== COX3 – Cytochrome c oxidase subunit 3, Macaca fascicularis [A0A088CEB2] ==

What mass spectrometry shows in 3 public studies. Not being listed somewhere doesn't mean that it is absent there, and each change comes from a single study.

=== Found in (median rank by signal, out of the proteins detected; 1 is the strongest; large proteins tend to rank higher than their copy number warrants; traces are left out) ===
* cerebral cortex  rank 910 of 5300 (1 study)
* sperm  rank 520 of 1500 (1 study)
* spinal cord  rank 1100 of 5200 (1 study)

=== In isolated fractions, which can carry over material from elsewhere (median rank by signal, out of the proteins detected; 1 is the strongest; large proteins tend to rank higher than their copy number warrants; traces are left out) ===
* cerebral cortex, synaptosomes  rank 2000 of 7900 (1 study)